HDHD3 (Haloacid dehalogenase-like hydrolase domain-containing protein 3), Bos taurus

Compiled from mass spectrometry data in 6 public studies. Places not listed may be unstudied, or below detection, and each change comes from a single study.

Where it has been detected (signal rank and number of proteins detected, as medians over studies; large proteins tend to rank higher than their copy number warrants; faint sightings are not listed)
kidney	rank 760 of 5200 (1 study)
sperm	rank 980 of 2500 (1 study)
submandibular gland	rank 1200 of 3100 (1 study)
anterior pituitary	rank 2000 of 3800 (1 study)
arcuate nucleus	rank 2300 of 4300 (1 study)
myoblasts	rank 3000 of 4800 (1 study)